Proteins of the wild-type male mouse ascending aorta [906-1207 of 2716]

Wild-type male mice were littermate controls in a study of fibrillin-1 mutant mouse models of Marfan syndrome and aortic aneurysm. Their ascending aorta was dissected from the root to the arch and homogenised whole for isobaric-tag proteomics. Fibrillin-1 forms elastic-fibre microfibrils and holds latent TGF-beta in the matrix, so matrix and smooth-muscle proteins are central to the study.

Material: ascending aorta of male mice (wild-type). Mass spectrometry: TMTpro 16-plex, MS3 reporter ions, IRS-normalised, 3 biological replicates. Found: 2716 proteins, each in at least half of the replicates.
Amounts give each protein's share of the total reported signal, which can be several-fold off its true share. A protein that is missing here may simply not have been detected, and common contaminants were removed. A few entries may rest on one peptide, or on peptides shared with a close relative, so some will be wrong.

{"gene": "Mthfd1", "abundance (ppm)": 100}
{"gene": "Dhrs1", "abundance (ppm)": 100}
{"gene": "Mical2", "abundance (ppm)": 100}
{"gene": "Fgl2", "abundance (ppm)": 100}
{"gene": "Specc1l", "abundance (ppm)": 100}
{"gene": "Atp5if1", "abundance (ppm)": 100}
{"gene": "Psip1", "abundance (ppm)": 100}
{"gene": "Dnpep", "abundance (ppm)": 100}
{"gene": "Apoe", "abundance (ppm)": 100}
{"gene": "Ctnnd1", "abundance (ppm)": 100}
{"gene": "Pdcd6", "abundance (ppm)": 100}
{"gene": "Vps29", "abundance (ppm)": 100}
{"gene": "Rps4x", "abundance (ppm)": 100}
{"gene": "Tmed9", "abundance (ppm)": 100}
{"gene": "Cops4", "abundance (ppm)": 100}
{"gene": "Kars1", "abundance (ppm)": 100}
{"gene": "Ide", "abundance (ppm)": 100}
{"gene": "Mccc2", "abundance (ppm)": 99}
{"gene": "Eif4g1", "abundance (ppm)": 99}
{"gene": "Prdx6", "abundance (ppm)": 99}
{"gene": "FAM120A", "abundance (ppm)": 99}
{"gene": "Eftud2", "abundance (ppm)": 99}
{"gene": "Clybl", "abundance (ppm)": 99}
{"gene": "Sdhc", "abundance (ppm)": 99}
{"gene": "Ddx39b", "abundance (ppm)": 99}
{"gene": "Ostc", "abundance (ppm)": 99}
{"gene": "Npr1", "abundance (ppm)": 99}
{"gene": "Psmb6", "abundance (ppm)": 98}
{"gene": "Nsf", "abundance (ppm)": 98}
{"gene": "Cad", "abundance (ppm)": 97}
{"gene": "Mesd", "abundance (ppm)": 96}
{"gene": "Get3", "abundance (ppm)": 96}
{"gene": "Timm44", "abundance (ppm)": 96}
{"gene": "Jph2", "abundance (ppm)": 96}
{"gene": "Ppp2r2a", "abundance (ppm)": 96}
{"gene": "Rab5c", "abundance (ppm)": 96}
{"gene": "H2ac20", "abundance (ppm)": 96}
{"gene": "Cpne1", "abundance (ppm)": 96}
{"gene": "Paics", "abundance (ppm)": 96}
{"gene": "Kng1", "abundance (ppm)": 95}
{"gene": "Myo1e", "abundance (ppm)": 95}
{"gene": "Enpp1", "abundance (ppm)": 95}
{"gene": "Ikbip", "abundance (ppm)": 95}
{"gene": "Septin6", "abundance (ppm)": 95}
{"gene": "Ddx17", "abundance (ppm)": 94}
{"gene": "Asl", "abundance (ppm)": 94}
{"gene": "Stt3b", "abundance (ppm)": 94}
{"gene": "Rpl36a", "abundance (ppm)": 94}
{"gene": "Uqcrq", "abundance (ppm)": 94}
{"gene": "Rps14", "abundance (ppm)": 94}
{"gene": "Cox4i1", "abundance (ppm)": 94}
{"gene": "Spcs2", "abundance (ppm)": 93}
{"gene": "Gpc6", "abundance (ppm)": 93}
{"gene": "Niban2", "abundance (ppm)": 93}
{"gene": "Tmx3", "abundance (ppm)": 92}
{"gene": "Ano10", "abundance (ppm)": 92}
{"gene": "Sri", "abundance (ppm)": 92}
{"gene": "Lemd2", "abundance (ppm)": 92}
{"gene": "Ano6", "abundance (ppm)": 92}
{"gene": "Pdgfrb", "abundance (ppm)": 91}
{"gene": "Qars1", "abundance (ppm)": 91}
{"gene": "Emd", "abundance (ppm)": 91}
{"gene": "Armc10", "abundance (ppm)": 91}
{"gene": "Ech1", "abundance (ppm)": 91}
{"gene": "Cox6c", "abundance (ppm)": 91}
{"gene": "Slc44a2", "abundance (ppm)": 91}
{"gene": "Acaa1a", "abundance (ppm)": 91}
{"gene": "Fbl", "abundance (ppm)": 90}
{"gene": "Loxl3", "abundance (ppm)": 90}
{"gene": "Ddah2", "abundance (ppm)": 90}
{"gene": "App", "abundance (ppm)": 90}
{"gene": "Susd5", "abundance (ppm)": 90}
{"gene": "Slit3", "abundance (ppm)": 89}
{"gene": "Slc25a1", "abundance (ppm)": 89}
{"gene": "Gpx4", "abundance (ppm)": 89}
{"gene": "Psmb4", "abundance (ppm)": 88}
{"gene": "Agl", "abundance (ppm)": 88}
{"gene": "Sf3a3", "abundance (ppm)": 88}
{"gene": "Synpo", "abundance (ppm)": 88}
{"gene": "Glod4", "abundance (ppm)": 87}
{"gene": "Dapk3", "abundance (ppm)": 87}
{"gene": "Gstt1", "abundance (ppm)": 87}
{"gene": "Lrrfip1", "abundance (ppm)": 87}
{"gene": "Me1", "abundance (ppm)": 87}
{"gene": "Ssr1", "abundance (ppm)": 87}
{"gene": "Rab21", "abundance (ppm)": 87}
{"gene": "Pycr2", "abundance (ppm)": 87}
{"gene": "Qdpr", "abundance (ppm)": 87}
{"gene": "Erc1", "abundance (ppm)": 87}
{"gene": "Nipsnap2", "abundance (ppm)": 86}
{"gene": "Farsb", "abundance (ppm)": 86}
{"gene": "Tubb6", "abundance (ppm)": 86}
{"gene": "Raly", "abundance (ppm)": 86}
{"gene": "Nap1l1", "abundance (ppm)": 85}
{"gene": "Sorl1", "abundance (ppm)": 85}
{"gene": "Tomm40", "abundance (ppm)": 85}
{"gene": "Ak1", "abundance (ppm)": 85}
{"gene": "Psma5", "abundance (ppm)": 85}
{"gene": "Cab39", "abundance (ppm)": 85}
{"gene": "Ctsb", "abundance (ppm)": 85}
{"gene": "Nsfl1c", "abundance (ppm)": 85}
{"gene": "Uqcrfs1", "abundance (ppm)": 85}
{"gene": "P01756", "abundance (ppm)": 85}
{"gene": "H2ac4", "abundance (ppm)": 85}
{"gene": "Ccn5", "abundance (ppm)": 84}
{"gene": "Mecr", "abundance (ppm)": 84}
{"gene": "Ewsr1", "abundance (ppm)": 84}
{"gene": "Ero1a", "abundance (ppm)": 84}
{"gene": "Trim28", "abundance (ppm)": 84}
{"gene": "Psmb1", "abundance (ppm)": 84}
{"gene": "Lxn", "abundance (ppm)": 84}
{"gene": "Psmb7", "abundance (ppm)": 83}
{"gene": "Tmem109", "abundance (ppm)": 83}
{"gene": "Mtch2", "abundance (ppm)": 83}
{"gene": "Serpina1a", "abundance (ppm)": 83}
{"gene": "Apool", "abundance (ppm)": 83}
{"gene": "Sgce", "abundance (ppm)": 82}
{"gene": "Rps5", "abundance (ppm)": 82}
{"gene": "Chmp2a", "abundance (ppm)": 82}
{"gene": "Psmc6", "abundance (ppm)": 82}
{"gene": "Mfsd10", "abundance (ppm)": 82}
{"gene": "Sord", "abundance (ppm)": 82}
{"gene": "Nars1", "abundance (ppm)": 82}
{"gene": "Tmed7", "abundance (ppm)": 82}
{"gene": "RTRAF", "abundance (ppm)": 82}
{"gene": "Rhob", "abundance (ppm)": 81}
{"gene": "Tmpo", "abundance (ppm)": 81}
{"gene": "Pa2g4", "abundance (ppm)": 81}
{"gene": "Lgals3", "abundance (ppm)": 81}
{"gene": "Ptbp1", "abundance (ppm)": 81}
{"gene": "Acot11", "abundance (ppm)": 81}
{"gene": "Rala", "abundance (ppm)": 81}
{"gene": "Pds5b", "abundance (ppm)": 81}
{"gene": "Sf3b2", "abundance (ppm)": 81}
{"gene": "Dock7", "abundance (ppm)": 81}
{"gene": "Adcy5", "abundance (ppm)": 80}
{"gene": "Osbp", "abundance (ppm)": 80}
{"gene": "Ppid", "abundance (ppm)": 80}
{"gene": "Cul1", "abundance (ppm)": 80}
{"gene": "Ndrg2", "abundance (ppm)": 80}
{"gene": "Ubr4", "abundance (ppm)": 79}
{"gene": "Fabp4", "abundance (ppm)": 79}
{"gene": "Naxe", "abundance (ppm)": 79}
{"gene": "Reck", "abundance (ppm)": 79}
{"gene": "Auh", "abundance (ppm)": 79}
{"gene": "Rab5b", "abundance (ppm)": 78}
{"gene": "Hnrnpf", "abundance (ppm)": 78}
{"gene": "Atp5mf", "abundance (ppm)": 78}
{"gene": "Vapb", "abundance (ppm)": 78}
{"gene": "Ipo7", "abundance (ppm)": 78}
{"gene": "Ltbp3", "abundance (ppm)": 78}
{"gene": "Rps15", "abundance (ppm)": 78}
{"gene": "Eif4g2", "abundance (ppm)": 77}
{"gene": "Huwe1", "abundance (ppm)": 77}
{"gene": "Impa1", "abundance (ppm)": 77}
{"gene": "Surf4", "abundance (ppm)": 77}
{"gene": "Sgcg", "abundance (ppm)": 77}
{"gene": "Rpl35", "abundance (ppm)": 77}
{"gene": "Rbm14", "abundance (ppm)": 77}
{"gene": "Ddx19a", "abundance (ppm)": 76}
{"gene": "Mfap2", "abundance (ppm)": 76}
{"gene": "Ndufs4", "abundance (ppm)": 76}
{"gene": "Cse1l", "abundance (ppm)": 76}
{"gene": "Elavl1", "abundance (ppm)": 75}
{"gene": "Ap3b1", "abundance (ppm)": 75}
{"gene": "Ywhag", "abundance (ppm)": 75}
{"gene": "Prkar2a", "abundance (ppm)": 75}
{"gene": "Ndufa4", "abundance (ppm)": 75}
{"gene": "Mtap", "abundance (ppm)": 75}
{"gene": "Galnt2", "abundance (ppm)": 74}
{"gene": "Pla2g4a", "abundance (ppm)": 74}
{"gene": "Pak2", "abundance (ppm)": 74}
{"gene": "Eif3i", "abundance (ppm)": 74}
{"gene": "Pcyox1", "abundance (ppm)": 74}
{"gene": "Fbln1", "abundance (ppm)": 73}
{"gene": "Prpf19", "abundance (ppm)": 73}
{"gene": "Hibadh", "abundance (ppm)": 73}
{"gene": "Fus", "abundance (ppm)": 73}
{"gene": "Poglut3", "abundance (ppm)": 73}
{"gene": "Vapa", "abundance (ppm)": 73}
{"gene": "Bphl", "abundance (ppm)": 73}
{"gene": "Sec61a1", "abundance (ppm)": 73}
{"gene": "Ndufa2", "abundance (ppm)": 73}
{"gene": "Stxbp3", "abundance (ppm)": 73}
{"gene": "Cp", "abundance (ppm)": 73}
{"gene": "Hdgf", "abundance (ppm)": 72}
{"gene": "Septin8", "abundance (ppm)": 72}
{"gene": "Ctnnb1", "abundance (ppm)": 72}
{"gene": "Eif3e", "abundance (ppm)": 72}
{"gene": "Cds2", "abundance (ppm)": 71}
{"gene": "Matr3", "abundance (ppm)": 71}
{"gene": "Apoo", "abundance (ppm)": 71}
{"gene": "Crk", "abundance (ppm)": 71}
{"gene": "Sccpdh", "abundance (ppm)": 71}
{"gene": "Apeh", "abundance (ppm)": 71}
{"gene": "Cyp2d22", "abundance (ppm)": 71}
{"gene": "Pfkl", "abundance (ppm)": 71}
{"gene": "Psmd5", "abundance (ppm)": 71}
{"gene": "Ndufa6", "abundance (ppm)": 70}
{"gene": "Chd4", "abundance (ppm)": 70}
{"gene": "Khsrp", "abundance (ppm)": 70}
{"gene": "Ipo5", "abundance (ppm)": 70}
{"gene": "Itga2b", "abundance (ppm)": 70}
{"gene": "Gyg1", "abundance (ppm)": 70}
{"gene": "Hsd17b8", "abundance (ppm)": 70}
{"gene": "Pcdh7", "abundance (ppm)": 69}
{"gene": "Igkc", "abundance (ppm)": 69}
{"gene": "Nomo1", "abundance (ppm)": 69}
{"gene": "Ddx6", "abundance (ppm)": 69}
{"gene": "H1-1", "abundance (ppm)": 69}
{"gene": "Nek9", "abundance (ppm)": 69}
{"gene": "Mprip", "abundance (ppm)": 69}
{"gene": "Prkcd", "abundance (ppm)": 68}
{"gene": "Eif3l", "abundance (ppm)": 68}
{"gene": "Cyp20a1", "abundance (ppm)": 68}
{"gene": "Smoc1", "abundance (ppm)": 68}
{"gene": "Prkaa1", "abundance (ppm)": 68}
{"gene": "Inpp5a", "abundance (ppm)": 68}
{"gene": "Rab8a", "abundance (ppm)": 68}
{"gene": "Clic1", "abundance (ppm)": 68}
{"gene": "Nup93", "abundance (ppm)": 68}
{"gene": "Scfd1", "abundance (ppm)": 67}
{"gene": "Agk", "abundance (ppm)": 67}
{"gene": "Tjp1", "abundance (ppm)": 67}
{"gene": "Capg", "abundance (ppm)": 67}
{"gene": "Abi1", "abundance (ppm)": 67}
{"gene": "Cd151", "abundance (ppm)": 67}
{"gene": "Serpina3n", "abundance (ppm)": 67}
{"gene": "Ago1", "abundance (ppm)": 67}
{"gene": "Emc1", "abundance (ppm)": 66}
{"gene": "Cd34", "abundance (ppm)": 66}
{"gene": "Ecm1", "abundance (ppm)": 66}
{"gene": "Abhd16a", "abundance (ppm)": 66}
{"gene": "Epb41", "abundance (ppm)": 66}
{"gene": "Ube2n", "abundance (ppm)": 66}
{"gene": "Tm9sf2", "abundance (ppm)": 66}
{"gene": "Slc27a4", "abundance (ppm)": 66}
{"gene": "Rcn1", "abundance (ppm)": 66}
{"gene": "Ca2", "abundance (ppm)": 66}
{"gene": "Sec61b", "abundance (ppm)": 65}
{"gene": "Eif1ax", "abundance (ppm)": 65}
{"gene": "Rpl18", "abundance (ppm)": 65}
{"gene": "Hmga1", "abundance (ppm)": 65}
{"gene": "Hnrnpa1", "abundance (ppm)": 65}
{"gene": "Usp9x", "abundance (ppm)": 65}
{"gene": "Pdap1", "abundance (ppm)": 65}
{"gene": "Ndufb7", "abundance (ppm)": 65}
{"gene": "Clec3b", "abundance (ppm)": 65}
{"gene": "Stim1", "abundance (ppm)": 65}
{"gene": "Hspb7", "abundance (ppm)": 65}
{"gene": "Ccn3", "abundance (ppm)": 64}
{"gene": "Col4a5", "abundance (ppm)": 64}
{"gene": "Cyc1", "abundance (ppm)": 64}
{"gene": "Ptpn11", "abundance (ppm)": 64}
{"gene": "Htra3", "abundance (ppm)": 64}
{"gene": "Shmt2", "abundance (ppm)": 63}
{"gene": "Rpl22", "abundance (ppm)": 63}
{"gene": "Pf4", "abundance (ppm)": 63}
{"gene": "Snrpa", "abundance (ppm)": 63}
{"gene": "Septin5", "abundance (ppm)": 63}
{"gene": "Nlrx1", "abundance (ppm)": 63}
{"gene": "Sparc", "abundance (ppm)": 63}
{"gene": "Tsga10", "abundance (ppm)": 63}
{"gene": "Gls", "abundance (ppm)": 63}
{"gene": "Ndufa11", "abundance (ppm)": 63}
{"gene": "Tsg101", "abundance (ppm)": 63}
{"gene": "Fam162a", "abundance (ppm)": 63}
{"gene": "Cdc42bpb", "abundance (ppm)": 62}
{"gene": "Specc1", "abundance (ppm)": 62}
{"gene": "Rpl27a", "abundance (ppm)": 62}
{"gene": "Abcc1", "abundance (ppm)": 62}
{"gene": "Ca3", "abundance (ppm)": 62}
{"gene": "Ppic", "abundance (ppm)": 62}
{"gene": "Mbnl1", "abundance (ppm)": 62}
{"gene": "H3c2", "abundance (ppm)": 62}
{"gene": "Otub1", "abundance (ppm)": 62}
{"gene": "Psme2", "abundance (ppm)": 62}
{"gene": "Pdpr", "abundance (ppm)": 61}
{"gene": "Fhl2", "abundance (ppm)": 61}
{"gene": "Erp29", "abundance (ppm)": 61}
{"gene": "Etf1", "abundance (ppm)": 61}
{"gene": "Sec24c", "abundance (ppm)": 61}
{"gene": "Tmod1", "abundance (ppm)": 61}
{"gene": "Clip1", "abundance (ppm)": 61}
{"gene": "Arhgap1", "abundance (ppm)": 61}
{"gene": "Marveld1", "abundance (ppm)": 61}
{"gene": "Adgre5", "abundance (ppm)": 60}
{"gene": "Pde3a", "abundance (ppm)": 60}
{"gene": "Prxl2a", "abundance (ppm)": 60}
{"gene": "Pcyox1l", "abundance (ppm)": 60}
{"gene": "Rab35", "abundance (ppm)": 60}
{"gene": "Pecam1", "abundance (ppm)": 60}
{"gene": "Fundc2", "abundance (ppm)": 60}
{"gene": "Cast", "abundance (ppm)": 59}
{"gene": "Cacybp", "abundance (ppm)": 59}
{"gene": "Crkl", "abundance (ppm)": 59}
{"gene": "Psmd7", "abundance (ppm)": 59}
{"gene": "Uchl1", "abundance (ppm)": 59}
{"gene": "Arpc5l", "abundance (ppm)": 59}
{"gene": "Ddt", "abundance (ppm)": 59}
{"gene": "Pdk3", "abundance (ppm)": 59}
{"gene": "Ighg2b", "abundance (ppm)": 59}